Title: tfrc.S Transferrin receptor protein 1, Xenopus laevis [A0A1L8G3V8]

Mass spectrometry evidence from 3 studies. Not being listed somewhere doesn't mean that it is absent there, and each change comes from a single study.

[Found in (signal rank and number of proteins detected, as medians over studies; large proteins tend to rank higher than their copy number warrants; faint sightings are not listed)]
oocytes — #1600 of 5100 (1 study)

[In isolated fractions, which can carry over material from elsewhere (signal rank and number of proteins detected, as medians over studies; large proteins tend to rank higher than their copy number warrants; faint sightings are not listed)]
egg extract, sucrose gradient fraction — #330 of 2000 (1 study)

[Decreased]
Xenopus laevis A6-MCI kidney epithelial cells (inducible Multicilin); dexamethasone (72 h) vs not induced: 1.6× (n=3)